## CELE_Y71F9AR.4 BON domain-containing protein, Caenorhabditis elegans [A4UZ35]

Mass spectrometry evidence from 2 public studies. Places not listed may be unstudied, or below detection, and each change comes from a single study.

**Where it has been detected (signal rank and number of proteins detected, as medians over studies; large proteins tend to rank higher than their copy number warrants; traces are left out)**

young adult — #2400 of 5400 (1 study)

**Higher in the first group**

whole adult Caenorhabditis elegans worms fed E. coli HT115; tif-1A RNAi vs control RNAi at adult day 12: quantified only in tif-1A day 12 (n=5)

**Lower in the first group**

whole adult Caenorhabditis elegans worms fed E. coli HT115; adult day 12 vs adult day 2, both control RNAi: quantified only in control day 2 (n=5)